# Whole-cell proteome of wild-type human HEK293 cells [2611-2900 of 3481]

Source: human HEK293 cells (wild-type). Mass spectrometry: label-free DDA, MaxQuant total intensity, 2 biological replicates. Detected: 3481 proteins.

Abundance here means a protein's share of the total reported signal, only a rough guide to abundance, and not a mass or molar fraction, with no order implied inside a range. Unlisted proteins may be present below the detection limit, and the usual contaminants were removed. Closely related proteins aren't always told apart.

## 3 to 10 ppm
ABCB7 Iron-sulfur clusters transporter ABCB7, mitochondrial
ABCF3 ATP-binding cassette sub-family F member 3
ABI2 Abl interactor 2
ACTR10 Actin-related protein 10
ADA Adenosine deaminase
ADPRS ADP-ribosylhydrolase ARH3
AFG2A ATPase family gene 2 protein homolog A
AGO2/AGO1/AGO3 Protein argonaute-2
AGPAT1 1-acyl-sn-glycerol-3-phosphate acyltransferase alpha
AK6 Adenylate kinase isoenzyme 6
ALCAM CD166 antigen
ALG6 Dolichyl pyrophosphate Man9GlcNAc2 alpha-1,3-glucosyltransferase
ANAPC7 Anaphase-promoting complex subunit 7
ANKFY1 Rabankyrin-5
ANKHD1 Ankyrin repeat and KH domain-containing protein 1
ANKLE2 Ankyrin repeat and LEM domain-containing protein 2
APOBEC3B/APOBEC3A/APOBEC3D DNA dC->dU-editing enzyme APOBEC-3B
AQR RNA helicase aquarius
ARHGAP17 Rho GTPase-activating protein 17
ARK2N Protein ARK2N
ARL6IP1 ADP-ribosylation factor-like protein 6-interacting protein 1
ARL6IP4 ADP-ribosylation factor-like protein 6-interacting protein 4
ARPC1B Actin-related protein 2/3 complex subunit 1B
ASAH1 Acid ceramidase
ASCC2 Activating signal cointegrator 1 complex subunit 2
ASH2L Set1/Ash2 histone methyltransferase complex subunit ASH2
ASPH Aspartyl/asparaginyl beta-hydroxylase
ATAD2 ATPase family AAA domain-containing protein 2
ATAD3B ATPase family AAA domain-containing protein 3B
ATP1B1 Sodium/potassium-transporting ATPase subunit beta-1
ATP2B4 Plasma membrane calcium-transporting ATPase 4
ATP6AP2 Renin receptor
ATPAF1 ATP synthase mitochondrial F1 complex assembly factor 1
B2M Beta-2-microglobulin
BAZ1A Bromodomain adjacent to zinc finger domain protein 1A
BAZ2A Bromodomain adjacent to zinc finger domain protein 2A
BCKDHB 2-oxoisovalerate dehydrogenase subunit beta, mitochondrial
BCKDK Branched-chain alpha-ketoacid dehydrogenase kinase
BOD1L1 Biorientation of chromosomes in cell division protein 1-like 1
BPNT2 Golgi-resident adenosine 3',5'-bisphosphate 3'-phosphatase
BRI3BP BRI3-binding protein
C11orf68 UPF0696 protein C11orf68
CAP2 Adenylyl cyclase-associated protein 2
CAVIN1 Caveolae-associated protein 1
CBX8 Chromobox protein homolog 8
CC2D1A Coiled-coil and C2 domain-containing protein 1A
CCDC22 Coiled-coil domain-containing protein 22
CCDC88A Girdin
CD109 CD109 antigen
CD2BP2 CD2 antigen cytoplasmic tail-binding protein 2
CDC40 Pre-mRNA-processing factor 17
CDK11A/CDK11B Cyclin-dependent kinase 11A
CDK9 Cyclin-dependent kinase 9
CFAP20 Cilia- and flagella-associated protein 20
CFAP36 Cilia- and flagella-associated protein 36
CHAF1A Chromatin assembly factor 1 subunit A
CHMP4A Charged multivesicular body protein 4a
CLPX ATP-dependent clpX-like chaperone, mitochondrial
CLTB Clathrin light chain B
CNOT3 CCR4-NOT transcription complex subunit 3
COA4 Cytochrome c oxidase assembly factor 4 homolog, mitochondrial
COMMD8 COMM domain-containing protein 8
CRLF3 Cytokine receptor-like factor 3
CTSB Cathepsin B
CUL5 Cullin-5
CUX1 Homeobox protein cut-like 1
DAXX Death domain-associated protein 6
DCAF16 DDB1- and CUL4-associated factor 16
DCK Deoxycytidine kinase
DCTD Deoxycytidylate deaminase
DDX10 Probable ATP-dependent RNA helicase DDX10
DDX31 ATP-dependent DNA helicase DDX31
DEGS1 Sphingolipid delta(4)-desaturase DES1
DHPS Deoxyhypusine synthase
DHX29 ATP-dependent RNA helicase DHX29
DHX38 Pre-mRNA-splicing factor ATP-dependent RNA helicase PRP16
DHX40 Probable ATP-dependent RNA helicase DHX40
DHX57 Putative ATP-dependent RNA helicase DHX57
DIAPH2 Protein diaphanous homolog 2
DIMT1 Dimethyladenosine transferase
DNAJB4 DnaJ homolog subfamily B member 4
DNAJC10 DnaJ homolog subfamily C member 10
DNAJC17 DnaJ homolog subfamily C member 17
DNAJC3 DnaJ homolog subfamily C member 3
DUSP12 Dual specificity protein phosphatase 12
EIF2B4 Translation initiation factor eIF2B subunit delta
EIF4EBP2 Eukaryotic translation initiation factor 4E-binding protein 2
ELP2 Elongator complex protein 2
EXOC1 Exocyst complex component 1
EXOC7 Exocyst complex component 7
FDFT1 Squalene synthase
FDXR NADPH:adrenodoxin oxidoreductase, mitochondrial
FHL2 Four and a half LIM domains protein 2
FKBP9 Peptidyl-prolyl cis-trans isomerase FKBP9
GALNT2 Polypeptide N-acetylgalactosaminyltransferase 2
GFM2 Ribosome-releasing factor 2, mitochondrial
GNA13 Guanine nucleotide-binding protein subunit alpha-13
GOPC Golgi-associated PDZ and coiled-coil motif-containing protein
GPC4/GPC6 Glypican-4
GPRASP2 G-protein coupled receptor-associated sorting protein 2
GRK2 Beta-adrenergic receptor kinase 1
GSK3A Glycogen synthase kinase-3 alpha
GTF2A1 Transcription initiation factor IIA subunit 1
GTF3C3 General transcription factor 3C polypeptide 3
H1-3 Histone H1.3
HAUS8 HAUS augmin-like complex subunit 8
HAX1 HCLS1-associated protein X-1
HGS Hepatocyte growth factor-regulated tyrosine kinase substrate
HIBCH 3-hydroxyisobutyryl-CoA hydrolase, mitochondrial
HMBS Porphobilinogen deaminase
HMCES Abasic site processing protein HMCES
HMG20A High mobility group protein 20A
HOOK3 Protein Hook homolog 3
HPCAL1/HPCA/NCALD Hippocalcin-like protein 1
HPF1 Histone PARylation factor 1
HSPA14 Heat shock 70 kDa protein 14
IDH3G Isocitrate dehydrogenase [NAD] subunit gamma, mitochondrial
IGBP1 Immunoglobulin-binding protein 1
IMP3 U3 small nucleolar ribonucleoprotein protein IMP3
INF2 Inverted formin-2
INPPL1 Phosphatidylinositol 3,4,5-trisphosphate 5-phosphatase 2
INTS3 Integrator complex subunit 3
IRAK1 Interleukin-1 receptor-associated kinase 1
IRF2BP1 Interferon regulatory factor 2-binding protein 1
IVD Isovaleryl-CoA dehydrogenase, mitochondrial
JUND Transcription factor JunD
KAT7 Histone acetyltransferase KAT7
KCMF1 E3 ubiquitin-protein ligase KCMF1
KEAP1 Kelch-like ECH-associated protein 1
KIFC1 Kinesin-like protein KIFC1
KRAS/HRAS/NRAS GTPase KRas
LAMTOR3 Ragulator complex protein LAMTOR3
LARP4 La-related protein 4
LARP7 La-related protein 7
LIMS1 LIM and senescent cell antigen-like-containing domain protein 1
LMF2 Lipase maturation factor 2
LSG1 Large subunit GTPase 1 homolog
MAP7D1 MAP7 domain-containing protein 1
MARCHF5 E3 ubiquitin-protein ligase MARCHF5
MAU2 MAU2 chromatid cohesion factor homolog
MEAK7 MTOR-associated protein MEAK7
MED20 Mediator of RNA polymerase II transcription subunit 20
MED23 Mediator of RNA polymerase II transcription subunit 23
MED29 Mediator of RNA polymerase II transcription subunit 29
MEMO1 Protein MEMO1
MEN1 Menin
MICU2 Calcium uptake protein 2, mitochondrial
MNAT1 CDK-activating kinase assembly factor MAT1
MOCS2 Molybdopterin synthase catalytic subunit
MPDU1 Mannose-P-dolichol utilization defect 1 protein
MRGBP MRG/MORF4L-binding protein
MRPL1 Large ribosomal subunit protein uL1m
MRPL10 Large ribosomal subunit protein uL10m
MRPL20 Large ribosomal subunit protein bL20m
MRPL21 Large ribosomal subunit protein bL21m
MRPL58 Large ribosomal subunit protein mL62
MRPS10 Small ribosomal subunit protein uS10m
MRPS26 Small ribosomal subunit protein mS26
MRPS30 Large ribosomal subunit protein mL65
MRPS7 Small ribosomal subunit protein uS7m
MSH3 DNA mismatch repair protein Msh3
MTOR Serine/threonine-protein kinase mTOR
MTX1 Metaxin-1
NAA35 N-alpha-acetyltransferase 35, NatC auxiliary subunit
NACC1 Nucleus accumbens-associated protein 1
NARS2 Asparaginyl-tRNA synthetase
NCAPH2 Condensin-2 complex subunit H2
NDUFA2 NADH dehydrogenase [ubiquinone] 1 alpha subcomplex subunit 2
NDUFB4 NADH dehydrogenase [ubiquinone] 1 beta subcomplex subunit 4
NECAP2 Adaptin ear-binding coat-associated protein 2
NEK9 Serine/threonine-protein kinase Nek9
NR2F2/NR2F1 COUP transcription factor 2
NT5C3B 7-methylguanosine phosphate-specific 5'-nucleotidase
NUDT16L1 Tudor-interacting repair regulator protein
ODR4 Protein odr-4 homolog
ORC4 Origin recognition complex subunit 4
OSBPL8 Oxysterol-binding protein-related protein 8
OTUD6B Deubiquitinase OTUD6B
P3H1 Prolyl 3-hydroxylase 1
PARD3 Partitioning defective 3 homolog
PCK2 Phosphoenolpyruvate carboxykinase [GTP], mitochondrial
PDCL Phosducin-like protein
PDLIM7 PDZ and LIM domain protein 7
PDZD11 PDZ domain-containing protein 11
PGM2L1 Glucose 1,6-bisphosphate synthase
PHAX Phosphorylated adapter RNA export protein
PHIP/BRWD1 PH-interacting protein
PIK3C3 Phosphatidylinositol 3-kinase catalytic subunit type 3
PLCG1 1-phosphatidylinositol 4,5-bisphosphate phosphodiesterase gamma-1
POLD3 DNA polymerase delta subunit 3
POLR2L DNA-directed RNA polymerases I, II, and III subunit RPABC5
POLR2M DNA-directed RNA polymerase II subunit GRINL1A, isoforms 4/5
PON2 Serum paraoxonase/arylesterase 2
PPP1R10 Serine/threonine-protein phosphatase 1 regulatory subunit 10
PPP2R1B Serine/threonine-protein phosphatase 2A 65 kDa regulatory subunit A beta isoform
PPP2R5E Serine/threonine-protein phosphatase 2A 56 kDa regulatory subunit epsilon isoform
PPP4R1 Serine/threonine-protein phosphatase 4 regulatory subunit 1
PREPL Prolyl endopeptidase-like
PRKAB1 5'-AMP-activated protein kinase subunit beta-1
PRKD2/PRKD3/PRKD1 Serine/threonine-protein kinase D2
PRKRA Interferon-inducible double-stranded RNA-dependent protein kinase activator A
PSME3IP1 PSME3-interacting protein
PSME4 Proteasome activator complex subunit 4
PSMG4 Proteasome assembly chaperone 4
PTGR3 Prostaglandin reductase 3
PXN Paxillin
QSOX2 Sulfhydryl oxidase 2
RAB34 Ras-related protein Rab-34, isoform NARR
RABGGTA Geranylgeranyl transferase type-2 subunit alpha
RAD9A Cell cycle checkpoint control protein RAD9A
RAI14 Ankycorbin
RANBP9 Ran-binding protein 9
RAP2B Ras-related protein Rap-2b
RBBP5 Retinoblastoma-binding protein 5
RBFOX2/RBFOX1 RNA binding protein fox-1 homolog 2
RBM4B RNA-binding protein 4B
RETREG3 Reticulophagy regulator 3
RNASET2 Ribonuclease T2
RNMT mRNA cap guanine-N(7) methyltransferase
RP2 Protein XRP2
RPL36AL Ribosomal protein eL42-like
RPS6KB1/RPS6KB2 Ribosomal protein S6 kinase beta-1
RRAGB/RRAGA Ras-related GTP-binding protein B
RRM2B Ribonucleoside-diphosphate reductase subunit M2 B
RRP15 RRP15-like protein
RSU1 Ras suppressor protein 1
SAMD4B Protein Smaug homolog 2
SAP30BP SAP30-binding protein
SARS2 Serine--tRNA ligase, mitochondrial
SCOC Short coiled-coil protein
SCRIB Protein scribble homolog
SEC62 Translocation protein SEC62
SEPTIN10 Septin-10
SHC1 SHC-transforming protein 1
SHOC2 Leucine-rich repeat protein SHOC-2
SIGMAR1 Sigma non-opioid intracellular receptor 1
SLC4A1AP Kanadaptin
SMARCA1 SWI/SNF-related matrix-associated actin-dependent regulator of chromatin subfamily A member 1
SNCA Alpha-synuclein
SPECC1L Cytospin-A
SRSF4 Serine/arginine-rich splicing factor 4
STRIP1 Striatin-interacting protein 1
STX5 Syntaxin-5
SWAP70 Switch-associated protein 70
TARBP1 tRNA (guanosine(18)-2'-O)-methyltransferase TARBP1
TFIP11 Tuftelin-interacting protein 11
THOC1 THO complex subunit 1
THOC6 THO complex subunit 6
THTPA Thiamine-triphosphatase
THUMPD3 tRNA (guanine(6)-N(2))-methyltransferase THUMP3
TIMELESS Protein timeless homolog
TJP1 Tight junction protein 1
TMED5 Transmembrane emp24 domain-containing protein 5
TMT1A Thiol S-methyltransferase TMT1A
TMTC3 Protein O-mannosyl-transferase TMTC3
TRAF6 TNF receptor-associated factor 6
TRAPPC5 Trafficking protein particle complex subunit 5
TRIM33 E3 ubiquitin-protein ligase TRIM33
TRRAP Transformation/transcription domain-associated protein
TRUB1 Pseudouridylate synthase TRUB1
TSEN15 tRNA-splicing endonuclease subunit Sen15
TSR3 18S rRNA aminocarboxypropyltransferase
TTC33 Tetratricopeptide repeat protein 33
TTC9C Tetratricopeptide repeat protein 9C
UBAP2 Ubiquitin-associated protein 2
UBE2H Ubiquitin-conjugating enzyme E2 H
UBE4A Ubiquitin conjugation factor E4 A
UCKL1 Uridine-cytidine kinase-like 1
URB1 Nucleolar pre-ribosomal-associated protein 1
USP19 Ubiquitin carboxyl-terminal hydrolase 19
USP24 Ubiquitin carboxyl-terminal hydrolase 24
UTRN Utrophin
VIRMA Protein virilizer homolog
VPS18 Vacuolar protein sorting-associated protein 18 homolog
VPS25 Vacuolar protein-sorting-associated protein 25
VPS37C Vacuolar protein sorting-associated protein 37C
VPS4B Vacuolar protein sorting-associated protein 4B
WASHC4 WASH complex subunit 4
WASHC5 WASH complex subunit 5
WDR11 WD repeat-containing protein 11
WDR46 WD repeat-containing protein 46
WTAP Pre-mRNA-splicing regulator WTAP
XRN1 5'-3' exoribonuclease 1
YTHDC1 YTH domain-containing protein 1
ZC3H7A Zinc finger CCCH domain-containing protein 7A
ZC3HC1 Zinc finger C3HC-type protein 1
ZNF100/ZNF679/ZNF493/… Zinc finger protein 100
ZNF330 Zinc finger protein 330
ZNF787 Zinc finger protein 787
ZPR1 Zinc finger protein ZPR1